LMO1 – Rhombotin-1 in Homo sapiens

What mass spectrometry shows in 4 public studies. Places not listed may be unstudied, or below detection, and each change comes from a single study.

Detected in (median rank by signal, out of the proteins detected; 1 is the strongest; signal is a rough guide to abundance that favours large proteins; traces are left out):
- T-ALL cells; no. 3900 of 7500 (1 study)

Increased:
- day 10 of neuronal differentiation vs undifferentiated iPSCs, in human KOLF2.1J iPSCs differentiated into neurons in culture: 2.3-fold (n=5)
- day 21 of neuronal differentiation vs undifferentiated iPSCs, in human KOLF2.1J iPSCs differentiated into neurons in culture: 2.8-fold (n=5)
- day 3 vs day 0 of neuronal induction, 2D culture, in human ReNcell neural stem cells differentiated into neurons: 2.6-fold (n=2)
- day 8 vs day 0 of neuronal induction, 2D culture, in human ReNcell neural stem cells differentiated into neurons: 1.7-fold (n=2)

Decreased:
- activation for 18 h vs unstimulated, in human Jurkat T cells: 1.9-fold (n=3)